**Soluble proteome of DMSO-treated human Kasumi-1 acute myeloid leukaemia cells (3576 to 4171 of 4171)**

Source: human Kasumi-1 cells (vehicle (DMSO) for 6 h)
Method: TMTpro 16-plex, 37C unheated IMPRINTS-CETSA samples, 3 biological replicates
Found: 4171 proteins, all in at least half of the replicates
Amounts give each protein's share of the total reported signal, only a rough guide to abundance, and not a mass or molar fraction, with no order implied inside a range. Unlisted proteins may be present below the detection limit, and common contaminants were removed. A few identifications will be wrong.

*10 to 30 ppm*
Symbol,Description
ABHD11,sn-1-specific diacylglycerol lipase ABHD11
ABL1,Tyrosine-protein kinase ABL1
ACAD8,"Isobutyryl-CoA dehydrogenase, mitochondrial"
ACOT9,"Acyl-coenzyme A thioesterase 9, mitochondrial"
ACTR10,Actin-related protein 10
ACTR1B,Beta-centractin
ACTR8,Actin-related protein 8
AGAP3,"Arf-GAP with GTPase, ANK repeat and PH domain-containing protein 3"
AGPS,"Alkyldihydroxyacetonephosphate synthase, peroxisomal"
AKIRIN2,Akirin-2
AKT2,RAC-beta serine/threonine-protein kinase
ALAD,Delta-aminolevulinic acid dehydratase
ANKRD27,Ankyrin repeat domain-containing protein 27
ANKRD49,Ankyrin repeat domain-containing protein 49
ANXA1,Annexin A1
ANXA11,Annexin A11
ARHGAP30,Rho GTPase-activating protein 30
ATG7,Ubiquitin-like modifier-activating enzyme ATG7
ATP6V0D1,V-type proton ATPase subunit d 1
BAG4,BAG family molecular chaperone regulator 4
BAG5,BAG family molecular chaperone regulator 5
BCL11A,BCL11 transcription factor A
BIN2,Bridging integrator 2
BIRC2,Baculoviral IAP repeat-containing protein 2
BLTP3A,Bridge-like lipid transfer protein family member 3A
C11orf54,Ester hydrolase C11orf54
C8orf33,UPF0488 protein C8orf33
CABIN1,Calcineurin-binding protein cabin-1
CASC3,Protein CASC3
CBX2,Chromobox protein homolog 2
CBX5,Chromobox protein homolog 5
CCDC186,Coiled-coil domain-containing protein 186
CCDC85C,Coiled-coil domain-containing protein 85C
CCDC9,Coiled-coil domain-containing protein 9
CCDC97,Coiled-coil domain-containing protein 97
CD99L2,CD99 antigen-like protein 2
CDC26,Anaphase-promoting complex subunit CDC26
CDC37L1,Hsp90 co-chaperone Cdc37-like 1
CDK4,Cyclin-dependent kinase 4
CDK5,Cyclin-dependent kinase 5
CDKL1,Cyclin-dependent kinase-like 1
CDS2,Phosphatidate cytidylyltransferase 2
CELF1,CUGBP Elav-like family member 1
CENPH,Centromere protein H
CENPX,Centromere protein X
CETN2,Centrin-2
CGAS,Cyclic GMP-AMP synthase
CHCHD3,MICOS complex subunit MIC19
CHMP3,Charged multivesicular body protein 3
CIAO2A,Cytosolic iron-sulfur assembly component 2A
CIAO3,Cytosolic iron-sulfur assembly component 3
CNOT11,CCR4-NOT transcription complex subunit 11
CNOT7,CCR4-NOT transcription complex subunit 7
CNST,Consortin
COCH,Cochlin
COG1,Conserved oligomeric Golgi complex subunit 1
COG6,Conserved oligomeric Golgi complex subunit 6
COPRS,Coordinator of PRMT5 and differentiation stimulator
COQ3,"Ubiquinone biosynthesis O-methyltransferase, mitochondrial"
COQ8B,"Atypical kinase COQ8B, mitochondrial"
CPD,Carboxypeptidase D
CTDSPL2,CTD small phosphatase-like protein 2
CWC22,Pre-mRNA-splicing factor CWC22 homolog
CYB5R3,NADH-cytochrome b5 reductase 3
CYLD,Ubiquitin carboxyl-terminal hydrolase CYLD
DCAF13,DDB1- and CUL4-associated factor 13
DDX19B,ATP-dependent RNA helicase DDX19B
DDX31,ATP-dependent DNA helicase DDX31
DDX4,Probable ATP-dependent RNA helicase DDX4
DENND1C,DENN domain-containing protein 1C
DENND4A,C-myc promoter-binding protein
DENND4B,DENN domain-containing protein 4B
DEPDC5,GATOR1 complex protein DEPDC5
DGKG,Diacylglycerol kinase gamma
DHX34,Probable ATP-dependent RNA helicase DHX34
DHX36,ATP-dependent DNA/RNA helicase DHX36
DICER1,Endoribonuclease Dicer
DIP2A,Disco-interacting protein 2 homolog A
DIS3L2,DIS3-like exonuclease 2
DLG4,Disks large homolog 4
DMXL1,DmX-like protein 1
DNMT3A,DNA (cytosine-5)-methyltransferase 3A
DOCK5,Dedicator of cytokinesis protein 5
DOCK6,Dedicator of cytokinesis protein 6
DOP1B,Protein DOP1B
DUS1L,tRNA-dihydrouridine(16/17) synthase [NAD(P)(+)]-like
DYNC2I2,Cytoplasmic dynein 2 intermediate chain 2
DYRK1B,Dual specificity tyrosine-phosphorylation-regulated kinase 1B
EED,Polycomb protein EED
EHHADH,Peroxisomal bifunctional enzyme
EIF4EBP2,Eukaryotic translation initiation factor 4E-binding protein 2
ELAC1,Zinc phosphodiesterase ELAC protein 1
ENAH,Protein enabled homolog
EOGT,EGF domain-specific O-linked N-acetylglucosamine transferase
EPC1,Enhancer of polycomb homolog 1
ERC1,ELKS/Rab6-interacting/CAST family member 1
ERCC3,General transcription and DNA repair factor IIH helicase/translocase subunit XPB
ERCC5,DNA excision repair protein ERCC-5
ERF,ETS domain-containing transcription factor ERF
ESS2,Splicing factor ESS-2 homolog
FBXO22,F-box only protein 22
FCGRT,IgG receptor FcRn large subunit p51
FIGNL1,Fidgetin-like protein 1
FLOT2,Flotillin-2
FNTB,Protein farnesyltransferase subunit beta
FOXO3,Forkhead box protein O3
FOXP1,Forkhead box protein P1
FPGT,Fucose-1-phosphate guanylyltransferase
FXR2,RNA-binding protein FXR2
GAN,Gigaxonin
GEMIN8,Gem-associated protein 8
GGNBP2,Gametogenetin-binding protein 2
GINS3,DNA replication complex GINS protein PSF3
GMEB2,Glucocorticoid modulatory element-binding protein 2
GNB2,Guanine nucleotide-binding protein G(I)/G(S)/G(T) subunit beta-2
GOLGA2,Golgin subfamily A member 2
GON4L,GON-4-like protein
GPATCH1,G patch domain-containing protein 1
GSK3A,Glycogen synthase kinase-3 alpha
GSKIP,GSK3B-interacting protein
GSTCD,Glutathione S-transferase C-terminal domain-containing protein
GSTZ1,Maleylacetoacetate isomerase
GTF2H2,General transcription factor IIH subunit 2
H2BC13,Histone H2B type 1-L
H3-4,Histone H3.1t
H3BQ06,TBC1 domain family member 24
H7C0S8,Argininosuccinate lyase
HDHD3,Haloacid dehalogenase-like hydrolase domain-containing protein 3
HEATR1,HEAT repeat-containing protein 1
HEATR5B,HEAT repeat-containing protein 5B
HECTD3,E3 ubiquitin-protein ligase HECTD3
HECTD4,Probable E3 ubiquitin-protein ligase HECTD4
HINT3,Adenosine 5'-monophosphoramidase HINT3
HLCS,Biotin--protein ligase
HNRNPCL4,Heterogeneous nuclear ribonucleoprotein C-like 4
IDH3B,"Isocitrate dehydrogenase [NAD] subunit beta, mitochondrial"
IGFBP2,Insulin-like growth factor-binding protein 2
ING3,Inhibitor of growth protein 3
INTS10,Integrator complex subunit 10
INTS12,Integrator complex subunit 12
INTS14,Integrator complex subunit 14
IPO13,Importin-13
IRAG2,"Inositol 1,4,5-triphosphate receptor associated 2"
KANK2,KN motif and ankyrin repeat domain-containing protein 2
KANSL1,KAT8 regulatory NSL complex subunit 1
KANSL2,KAT8 regulatory NSL complex subunit 2
KAT7,Histone acetyltransferase KAT7
KATNB1,Katanin p80 WD40 repeat-containing subunit B1
KCNAB2,Voltage-gated potassium channel subunit beta-2
KHNYN,Protein KHNYN
KIF14,Kinesin-like protein KIF14
KIF16B,Kinesin-like protein KIF16B
KIF22,Kinesin-like protein KIF22
KLC2,Kinesin light chain 2
KLHL18,Kelch-like protein 18
KNL1,Outer kinetochore KNL1 complex subunit KNL1
KNSTRN,Small kinetochore-associated protein
LARP1B,La-related protein 1B
LEMD3,Inner nuclear membrane protein Man1
LENG9,Leukocyte receptor cluster member 9
LIAS,"Lipoyl synthase, mitochondrial"
LIN28B,Protein lin-28 homolog B
LRCH1,Leucine-rich repeat and calponin homology domain-containing protein 1
LRRC58,Leucine-rich repeat-containing protein 58
LSS,Lanosterol synthase
LTN1,E3 ubiquitin-protein ligase listerin
LYRM4,LYR motif-containing protein 4
LYSMD2,LysM and putative peptidoglycan-binding domain-containing protein 2
LYZ,Lysozyme C
MAD2L1BP,MAD2L1-binding protein
MADD,MAP kinase-activating death domain protein
MAEA,E3 ubiquitin-protein transferase MAEA
MAGED1,Melanoma-associated antigen D1
MALT1,Mucosa-associated lymphoid tissue lymphoma translocation protein 1
MAP3K3,Mitogen-activated protein kinase kinase kinase 3
MASTL,Serine/threonine-protein kinase greatwall
MAU2,MAU2 chromatid cohesion factor homolog
MCM3AP,Germinal-center associated nuclear protein
MCRS1,Microspherule protein 1
MDP1,Magnesium-dependent phosphatase 1
MECP2,Methyl-CpG-binding protein 2
MED28,Mediator of RNA polymerase II transcription subunit 28
MEF2D,Myocyte-specific enhancer factor 2D
MGME1,Mitochondrial genome maintenance exonuclease 1
MIEF1,Mitochondrial dynamics protein MIEF1
MITD1,MIT domain-containing protein 1
MKLN1,Muskelin
MLLT1,Protein ENL
MLYCD,"Malonyl-CoA decarboxylase, mitochondrial"
MMTAG2,Multiple myeloma tumor-associated protein 2
MNDA,Myeloid cell nuclear differentiation antigen
MON1B,Vacuolar fusion protein MON1 homolog B
MORF4L2,Mortality factor 4-like protein 2
MRFAP1,MORF4 family-associated protein 1
MRGBP,MRG/MORF4L-binding protein
MRPL48,Large ribosomal subunit protein mL48
MRPL50,Large ribosomal subunit protein mL50
MRPS16,Small ribosomal subunit protein bS16m
MRPS31,Small ribosomal subunit protein mS31
MSRB2,"Methionine-R-sulfoxide reductase B2, mitochondrial"
MTERF4,"Transcription termination factor 4, mitochondrial"
MTMR6,"Phosphatidylinositol-3,5-bisphosphate 3-phosphatase MTMR6"
MVK,Mevalonate kinase
MYH14,Myosin-14
MYL6B,Myosin light chain 6B
NAA16,"N-alpha-acetyltransferase 16, NatA auxiliary subunit"
NAA20,N-alpha-acetyltransferase 20
NAA38,"N-alpha-acetyltransferase 38, NatC auxiliary subunit"
NAB2,NGFI-A-binding protein 2
NARF,Nuclear prelamin A recognition factor
NAT1,Arylamine N-acetyltransferase 1
NAV1,Neuron navigator 1
NCKAP1,Nck-associated protein 1
NCKIPSD,NCK-interacting protein with SH3 domain
NCOR2,Nuclear receptor corepressor 2
NDUFA2,NADH dehydrogenase [ubiquinone] 1 alpha subcomplex subunit 2
NEPRO,Nucleolus and neural progenitor protein
NEU1,Sialidase-1
NFATC3,"Nuclear factor of activated T-cells, cytoplasmic 3"
NFIC,Nuclear factor 1 C-type
NIPBL,Nipped-B-like protein
NOL11,Nucleolar protein 11
NOMO2,BOS complex subunit NOMO2
NOPCHAP1,NOP protein chaperone 1
NRF1,Nuclear respiratory factor 1
NSMCE3,Non-structural maintenance of chromosomes element 3 homolog
NSUN6,tRNA (cytosine(72)-C(5))-methyltransferase NSUN6
NT5DC2,5'-nucleotidase domain-containing protein 2
NUDT6,Nucleoside diphosphate-linked moiety X motif 6
NUSAP1,Nucleolar and spindle-associated protein 1
OBI1,ORC ubiquitin ligase 1
ORC5,Origin recognition complex subunit 5
PACS2,Phosphofurin acidic cluster sorting protein 2
PANK1,Pantothenate kinase 1
PANK2,"Pantothenate kinase 2, mitochondrial"
PAPOLG,Poly(A) polymerase gamma
PAXBP1,PAX3- and PAX7-binding protein 1
PBX2,Pre-B-cell leukemia transcription factor 2
PDCL,Phosducin-like protein
PDE1C,"Dual specificity calcium/calmodulin-dependent 3',5'-cyclic nucleotide phosphodiesterase 1C"
PDF,"Peptide deformylase, mitochondrial"
PELP1,"Proline-, glutamic acid- and leucine-rich protein 1"
PGAM4,Probable phosphoglycerate mutase 4
PGK2,Phosphoglycerate kinase 2
PHACTR2,Phosphatase and actin regulator 2
PHACTR4,Phosphatase and actin regulator 4
PHF20L1,PHD finger protein 20-like protein 1
PHF23,PHD finger protein 23
PHKA1,"Phosphorylase b kinase regulatory subunit alpha, skeletal muscle isoform"
PHKA2,"Phosphorylase b kinase regulatory subunit alpha, liver isoform"
PLPPR3,Phospholipid phosphatase-related protein type 3
POLE,DNA polymerase epsilon catalytic subunit A
POLR2I,DNA-directed RNA polymerase II subunit RPB9
POLR3F,DNA-directed RNA polymerase III subunit RPC6
POTEI,POTE ankyrin domain family member I
POTEJ,POTE ankyrin domain family member J
POU2F1,"POU domain, class 2, transcription factor 1"
PPIL2,RING-type E3 ubiquitin-protein ligase PPIL2
PPP2R1B,Serine/threonine-protein phosphatase 2A 65 kDa regulatory subunit A beta isoform
PPP2R5D,Serine/threonine-protein phosphatase 2A 56 kDa regulatory subunit delta isoform
PRKAR1B,cAMP-dependent protein kinase type I-beta regulatory subunit
PRKD3,Serine/threonine-protein kinase D3
PSEN1,Presenilin-1
PTBP3,Polypyrimidine tract-binding protein 3
PTGR3,Prostaglandin reductase 3
PWP2,Periodic tryptophan protein 2 homolog
PYROXD1,Pyridine nucleotide-disulfide oxidoreductase domain-containing protein 1
QSER1,Glutamine and serine-rich protein 1
RAB20,Ras-related protein Rab-20
RABL2B,Rab-like protein 2B
RAD51AP1,RAD51-associated protein 1
RAP1A,Ras-related protein Rap-1A
RAP2B,Ras-related protein Rap-2b
RARS2,"Probable arginine--tRNA ligase, mitochondrial"
RASGRP2,RAS guanyl-releasing protein 2
RC3H1,Roquin-1
RCC1L,RCC1-like G exchanging factor-like protein
RDH13,Retinol dehydrogenase 13
RET,Proto-oncogene tyrosine-protein kinase receptor Ret
REX1BD,Required for excision 1-B domain-containing protein
RFX1,MHC class II regulatory factor RFX1
RLIM,E3 ubiquitin-protein ligase RLIM
RNF220,E3 ubiquitin-protein ligase RNF220
RPL36AL,Ribosomal protein eL42-like
RPLP1,Large ribosomal subunit protein P1
RPN1,Dolichyl-diphosphooligosaccharide--protein glycosyltransferase subunit 1
RPP14,Ribonuclease P protein subunit p14
RPP25,Ribonuclease P protein subunit p25
RPP40,Ribonuclease P protein subunit p40
RPS19BP1,Active regulator of SIRT1
RPS6KB1,Ribosomal protein S6 kinase beta-1
RSBN1,Lysine-specific demethylase 9
RSRC1,Serine/Arginine-related protein 53
RTN4IP1,"NAD(P)H oxidoreductase RTN4IP1, mitochondrial"
RXRB,Retinoic acid receptor RXR-beta
SACS,Sacsin
SASS6,Spindle assembly abnormal protein 6 homolog
SCRN2,Secernin-2
SDHA,"Succinate dehydrogenase [ubiquinone] flavoprotein subunit, mitochondrial"
SENP7,Sentrin-specific protease 7
SERPINB8,Serpin B8
SHFL,Shiftless antiviral inhibitor of ribosomal frameshifting protein
SHKBP1,SH3KBP1-binding protein 1
SIK3,Serine/threonine-protein kinase SIK3
SIKE1,Suppressor of IKBKE 1
SIRT2,NAD-dependent protein deacetylase sirtuin-2
SIRT6,NAD-dependent protein deacylase sirtuin-6
SLC12A2,Solute carrier family 12 member 2
SLMAP,Sarcolemmal membrane-associated protein
SMYD2,N-lysine methyltransferase SMYD2
SMYD3,Histone-lysine N-methyltransferase SMYD3
SMYD5,Protein-lysine N-trimethyltransferase SMYD5
SNAPC4,snRNA-activating protein complex subunit 4
SNX9,Sorting nexin-9
SP100,Nuclear autoantigen Sp-100
SPECC1L-ADORA2A,SPECC1L-ADORA2A readthrough (NMD candidate)
SRSF5,Serine/arginine-rich splicing factor 5
SS18L2,SS18-like protein 2
STAT5A,Signal transducer and activator of transcription 5A
STK38L,Serine/threonine-protein kinase 38-like
STK39,STE20/SPS1-related proline-alanine-rich protein kinase
STUB1,E3 ubiquitin-protein ligase CHIP
STX3,Syntaxin-3
SUFU,Suppressor of fused homolog
SURF2,Surfeit locus protein 2
SYF2,Pre-mRNA-splicing factor SYF2
TAF10,Transcription initiation factor TFIID subunit 10
TAF9B,Transcription initiation factor TFIID subunit 9B
TANGO6,Transport and Golgi organization protein 6 homolog
TARBP2,RISC-loading complex subunit TARBP2
TARS3,"Threonine--tRNA ligase 2, cytoplasmic"
TASOR2,Protein TASOR 2
TBC1D10B,TBC1 domain family member 10B
TEX10,Testis-expressed protein 10
TEX264,Testis-expressed protein 264
TEX30,Testis-expressed protein 30
TFB2M,"Dimethyladenosine transferase 2, mitochondrial"
TGFB1,Transforming growth factor beta-1 proprotein
THAP4,Peroxynitrite isomerase THAP4
THOC7,THO complex subunit 7
TIA1,Cytotoxic granule associated RNA binding protein TIA1
TIMELESS,Protein timeless homolog
TIMP2,Metalloproteinase inhibitor 2
TIPIN,TIMELESS-interacting protein
TJP2,Tight junction protein 2
TM7SF3,Transmembrane 7 superfamily member 3
TMED10,Transmembrane emp24 domain-containing protein 10
TNIP1,TNFAIP3-interacting protein 1
TOMM22,Mitochondrial import receptor subunit TOM22 homolog
TONSL,Tonsoku-like protein
TOP3B,DNA topoisomerase 3-beta-1
TRAPPC10,Trafficking protein particle complex subunit 10
TRAPPC12,Trafficking protein particle complex subunit 12
TRAPPC4,Trafficking protein particle complex subunit 4
TRIOBP,TRIO and F-actin-binding protein
TRIP12,E3 ubiquitin-protein ligase TRIP12
TRIP4,Activating signal cointegrator 1
TRIP6,Thyroid receptor-interacting protein 6
TRO,Trophinin
TSEN15,tRNA-splicing endonuclease subunit Sen15
TSEN34,tRNA-splicing endonuclease subunit Sen34
TSNARE1,t-SNARE domain-containing protein 1
TSPYL1,Testis-specific Y-encoded-like protein 1
TTC28,Tetratricopeptide repeat protein 28
TTC9C,Tetratricopeptide repeat protein 9C
TYSND1,Peroxisomal leader peptide-processing protease
TYW3,tRNA wybutosine-synthesizing protein 3 homolog
UBAC2,Ubiquitin-associated domain-containing protein 2
UBE2G1,Ubiquitin-conjugating enzyme E2 G1
UBL7,Ubiquitin-like protein 7
UNC119,Protein unc-119 homolog A
UPF3A,Regulator of nonsense transcripts 3A
UQCC2,Ubiquinol-cytochrome c reductase complex assembly factor 2
USP25,Ubiquitin carboxyl-terminal hydrolase 25
USP28,Ubiquitin carboxyl-terminal hydrolase 28
UTP18,U3 small nucleolar RNA-associated protein 18 homolog
UTP25,U3 small nucleolar RNA-associated protein 25 homolog
VARS2,"Valine--tRNA ligase, mitochondrial"
VPS13A,Intermembrane lipid transfer protein VPS13A
VPS28,Vacuolar protein sorting-associated protein 28 homolog
VPS37A,Vacuolar protein sorting-associated protein 37A
VPS37B,Vacuolar protein sorting-associated protein 37B
VRK3,Serine/threonine-protein kinase VRK3
VTI1A,Vesicle transport through interaction with t-SNAREs homolog 1A
WDR13,WD repeat-containing protein 13
WDR3,WD repeat-containing protein 3
WDR41,WD repeat-containing protein 41
WDR83,WD repeat domain-containing protein 83
WRAP53,Telomerase Cajal body protein 1
WWP2,NEDD4-like E3 ubiquitin-protein ligase WWP2
XPA,DNA repair protein complementing XP-A cells
XPO6,Exportin-6
XRCC1,DNA repair protein XRCC1
YEATS2,YEATS domain-containing protein 2
YEATS4,YEATS domain-containing protein 4
ZC3H11B,Zinc finger CCCH domain-containing protein 11B
ZFAND3,AN1-type zinc finger protein 3
ZFYVE1,Zinc finger FYVE domain-containing protein 1
ZHX2,Zinc fingers and homeoboxes protein 2
ZKSCAN1,Zinc finger protein with KRAB and SCAN domains 1
ZNF292,Zinc finger protein 292
ZNF330,Zinc finger protein 330
ZNF574,Zinc finger protein 574
ZNF592,Zinc finger protein 592
ZNRF2,E3 ubiquitin-protein ligase ZNRF2

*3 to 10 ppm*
Gene,Protein
ABT1,Activator of basal transcription 1
ACTBL2,Beta-actin-like protein 2
ACTL8,Actin-like protein 8
ACTR3B,Actin-related protein 3B
AFTPH,Aftiphilin
AHCYL2,Adenosylhomocysteinase 3
ALKBH3,Alpha-ketoglutarate-dependent dioxygenase alkB homolog 3
AMPD3,AMP deaminase 3
ANKRD30A,Ankyrin repeat domain-containing protein 30A
ARHGAP12,Rho GTPase-activating protein 12
ARL3,ADP-ribosylation factor-like protein 3
ATF1,Cyclic AMP-dependent transcription factor ATF-1
ATG2A,Autophagy-related protein 2 homolog A
ATP5PO,"ATP synthase peripheral stalk subunit OSCP, mitochondrial"
ATP6V1D,V-type proton ATPase subunit D
AURKA,Aurora kinase A
AZI2,5-azacytidine-induced protein 2
BAP1,Ubiquitin carboxyl-terminal hydrolase BAP1
BAZ1A,Bromodomain adjacent to zinc finger domain protein 1A
BCAS3,BCAS3 microtubule associated cell migration factor
BCL7C,B-cell CLL/lymphoma 7 protein family member C
BOD1,Biorientation of chromosomes in cell division protein 1
BRAF,Serine/threonine-protein kinase B-raf
BRD1,Bromodomain-containing protein 1
BRD9,Bromodomain-containing protein 9
BUD31,Protein BUD31 homolog
C9orf40,Uncharacterized protein C9orf40
CAND2,Cullin-associated NEDD8-dissociated protein 2
CD109,CD109 antigen
CENPE,Centromere-associated protein E
CEP170B,Centrosomal protein of 170 kDa protein B
CEP350,Centrosome-associated protein 350
COG5,Conserved oligomeric Golgi complex subunit 5
CSNK1D,Casein kinase I isoform delta
CTCF,Transcriptional repressor CTCF
CTH,Cystathionine gamma-lyase
CTIF,CBP80/20-dependent translation initiation factor
CUSTOS,Protein CUSTOS
DAXX,Death domain-associated protein 6
DCUN1D2,DCN1-like protein 2
DHPS,Deoxyhypusine synthase
DNA2,DNA replication ATP-dependent helicase/nuclease DNA2
DNAJC17,DnaJ homolog subfamily C member 17
DOHH,Deoxyhypusine hydroxylase
DVL3,Segment polarity protein dishevelled homolog DVL-3
EARS2,"Nondiscriminating glutamyl-tRNA synthetase EARS2, mitochondrial"
ECD,Protein ecdysoneless homolog
EEF1AKMT4,EEF1A lysine methyltransferase 4
EIF4E2,Eukaryotic translation initiation factor 4E type 2
EIF5A2,Eukaryotic translation initiation factor 5A-2
ELL,RNA polymerase II elongation factor ELL
EMSY,BRCA2-interacting transcriptional repressor EMSY
ERAL1,"GTPase Era, mitochondrial"
ERO1B,ERO1-like protein beta
EZH2,Histone-lysine N-methyltransferase EZH2
FCSK,L-fucose kinase
FER,Tyrosine-protein kinase Fer
FMNL2,Formin-like protein 2
GCFC2,Intron Large complex component GCFC2
GGACT,Gamma-glutamylaminecyclotransferase
GLE1,mRNA export factor GLE1
GLYR1,Cytokine-like nuclear factor N-PAC
GM2A,Ganglioside GM2 activator
GNAI1,Guanine nucleotide-binding protein G(i) subunit alpha-1
GNAQ,Guanine nucleotide-binding protein G(q) subunit alpha
GRAMD1A,Protein Aster-A
GRK3,G protein-coupled receptor kinase 3
GSPT2,Eukaryotic peptide chain release factor GTP-binding subunit ERF3B
GTF2E2,Transcription initiation factor IIE subunit beta
GTF3C1,General transcription factor 3C polypeptide 1
GTPBP3,"5-taurinomethyluridine-[tRNA] synthase subunit GTPB3, mitochondrial"
HLA-H,"Putative HLA class I histocompatibility antigen, alpha chain H"
HSPG2,Basement membrane-specific heparan sulfate proteoglycan core protein
HYCC1,Hyccin
IMMT,MICOS complex subunit MIC60
INTS6L,Integrator complex subunit 6-like
JUN,Transcription factor Jun
JUNB,Transcription factor JunB
KAT8,Histone acetyltransferase KAT8
KATNAL1,Katanin p60 ATPase-containing subunit A-like 1
KDM2A,Lysine-specific demethylase 2A
KDM2B,Lysine-specific demethylase 2B
KYAT1,Kynurenine--oxoglutarate transaminase 1
L3MBTL2,Lethal(3)malignant brain tumor-like protein 2
LOXL3,Lysyl oxidase homolog 3
LRRC14,Leucine-rich repeat-containing protein 14
LRRK1,Leucine-rich repeat serine/threonine-protein kinase 1
MID1IP1,Mid1-interacting protein 1
MLF2,Myeloid leukemia factor 2
MRC2,C-type mannose receptor 2
MRTFA,Myocardin-related transcription factor A
MT1L,Metallothionein-1L
MYH10,Myosin-10
MYH3,Myosin-3
N4BP2,NEDD4-binding protein 2
NAAA,N-acylethanolamine-hydrolyzing acid amidase
NCF1C,Putative neutrophil cytosol factor 1C
NEK7,Serine/threonine-protein kinase Nek7
NFXL1,NF-X1-type zinc finger protein NFXL1
NIPSNAP3A,Protein NipSnap homolog 3A
NSMCE4A,Non-structural maintenance of chromosomes element 4 homolog A
NUP42,Nucleoporin NUP42
PARS2,"Probable proline--tRNA ligase, mitochondrial"
PDCD2,Programmed cell death protein 2
PHC2,Polyhomeotic-like protein 2
PIP4K2C,Phosphatidylinositol 5-phosphate 4-kinase type-2 gamma
PLEKHM2,Pleckstrin homology domain-containing family M member 2
PPFIA3,Liprin-alpha-3
PRDM8,PR domain zinc finger protein 8
PTBP2,Polypyrimidine tract-binding protein 2
PTP4A1,Protein tyrosine phosphatase type IVA 1
PURA,Transcriptional activator protein Pur-alpha
R3HCC1L,Coiled-coil domain-containing protein R3HCC1L
R3HDM2,R3H domain-containing protein 2
RAB12,Ras-related protein Rab-12
RAB27A,Ras-related protein Rab-27A
RAB3B,Ras-related protein Rab-3B
RAB4B,Ras-related protein Rab-4B
RAB5A,Ras-related protein Rab-5A
RAF1,RAF proto-oncogene serine/threonine-protein kinase
RANBP9,Ran-binding protein 9
RGPD1,RANBP2-like and GRIP domain-containing protein 1
RHOQ,Rho-related GTP-binding protein RhoQ
RNF113A,E3 ubiquitin-protein ligase RNF113A
RNF34,E3 ubiquitin-protein ligase RNF34
RNGTT,mRNA-capping enzyme
RPS6KB2,Ribosomal protein S6 kinase beta-2
SASH3,SAM and SH3 domain-containing protein 3
SATB2,DNA-binding protein SATB2
SCAMP2,Secretory carrier-associated membrane protein 2
SDHB,"Succinate dehydrogenase [ubiquinone] iron-sulfur subunit, mitochondrial"
SECISBP2L,Selenocysteine insertion sequence-binding protein 2-like
SH3GLB2,Endophilin-B2
SMG1,Serine/threonine-protein kinase SMG1
SOS2,Son of sevenless homolog 2
SPATA20,Spermatogenesis-associated protein 20
SPICE1,Spindle and centriole-associated protein 1
STK3,Serine/threonine-protein kinase 3
STK38,Serine/threonine-protein kinase 38
STRIP1,Striatin-interacting protein 1
SYNGR1,Synaptogyrin-1
SYNJ1,Synaptojanin-1
TAB2,TGF-beta-activated kinase 1 and MAP3K7-binding protein 2
TAF7,Transcription initiation factor TFIID subunit 7
TATDN2,3'-5' RNA nuclease TATDN2
TBL1X,F-box-like/WD repeat-containing protein TBL1X
TBL1Y,F-box-like/WD repeat-containing protein TBL1Y
TCF3,Transcription factor E2-alpha
TEPSIN,AP-4 complex accessory subunit Tepsin
TIGAR,"Fructose-2,6-bisphosphatase TIGAR"
TMED2,Transmembrane emp24 domain-containing protein 2
TMEM165,Putative divalent cation/proton antiporter TMEM165
TOPBP1,DNA topoisomerase 2-binding protein 1
TRIM38,E3 ubiquitin-protein ligase TRIM38
TSC2,Tuberin
TTC5,Tetratricopeptide repeat protein 5
UBE4B,Ubiquitin conjugation factor E4 B
UBQLN2,Ubiquilin-2
UNCX,Homeobox protein unc-4 homolog
UPRT,Uracil phosphoribosyltransferase homolog
USP1,Ubiquitin carboxyl-terminal hydrolase 1
USP46,Ubiquitin carboxyl-terminal hydrolase 46
UVRAG,UV radiation resistance-associated gene protein
VAMP7,Vesicle-associated membrane protein 7
WASF1,Actin-binding protein WASF1
WASH6P,WAS protein family homolog 6
WASHC2C,WASH complex subunit 2C
WDR59,GATOR2 complex protein WDR59
WDR7,WD repeat-containing protein 7
WIPF3,WAS/WASL-interacting protein family member 3
YTHDF1,YTH domain-containing family protein 1
ZGPAT,Zinc finger CCCH-type with G patch domain-containing protein

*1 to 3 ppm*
Gene,Name
CASP8AP2,CASP8-associated protein 2
CEP192,Centrosomal protein of 192 kDa
CIC,Protein capicua homolog
CUL9,Cullin-9
DNMBP,Dynamin-binding protein
GPSM1,G-protein-signaling modulator 1
H0YC42,Tumor protein D52
LGALS9C,Galectin-9C
MT1A,Metallothionein-1A
PIAS2,E3 SUMO-protein ligase PIAS2
PYGM,"Glycogen phosphorylase, muscle form"
RTN4R,Reticulon-4 receptor
SMG9,Nonsense-mediated mRNA decay factor SMG9
TRIM47,E3 ubiquitin-protein ligase TRIM47
TUT7,Terminal uridylyltransferase 7
ZSCAN18,Zinc finger and SCAN domain-containing protein 18

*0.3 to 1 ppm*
Gene,Name
RCCD1,RCC1 domain-containing protein 1
TFDP1,Transcription factor Dp-1
ZFP91,E3 ubiquitin-protein ligase ZFP91